SAMM50 – POTRA domain-containing protein, Gallus gallus

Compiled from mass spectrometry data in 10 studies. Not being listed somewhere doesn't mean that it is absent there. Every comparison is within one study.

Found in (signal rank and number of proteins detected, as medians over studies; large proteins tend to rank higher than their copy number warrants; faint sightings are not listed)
• liver	rank 630 of 5300 (1 study)
• bursa of Fabricius (Gallus gallus with Reticuloendotheliosis virus)	rank 910 of 5600 (1 study)
• DT40 cells	rank 1000 of 5100 (2 studies, 900 to 1200)
• breast muscle	rank 560 of 1300 (1 study)
• chondrogenic micromass culture	rank 1200 of 5900 (1 study)
• brain	rank 1300 of 6300 (1 study)
• midbrain	rank 1500 of 5800 (1 study)

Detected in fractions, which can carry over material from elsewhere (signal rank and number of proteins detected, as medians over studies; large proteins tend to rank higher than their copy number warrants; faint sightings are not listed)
• pectoralis major muscle, sarcoplasmic reticulum	rank 510 of 1700 (1 study)

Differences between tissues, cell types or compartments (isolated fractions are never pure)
• Gallus gallus embryo cells | migrasomes (trypsin) vs cell body | 2.4x higher (n=2)